Sucrose-phosphatase (LOC100800397) in Glycine max

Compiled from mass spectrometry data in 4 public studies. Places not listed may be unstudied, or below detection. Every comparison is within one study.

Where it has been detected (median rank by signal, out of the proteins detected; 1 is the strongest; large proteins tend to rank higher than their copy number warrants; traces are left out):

- leaf; rank 1500 of 4500 (2 studies, 890 to 2200)
- alternative protein food; rank 1800 of 4300 (1 study)

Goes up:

- low phosphate vs high phosphate [first trifoliate leaves of soybean (Williams 82) seedlings grown hydroponically]: 4.9× (n=3)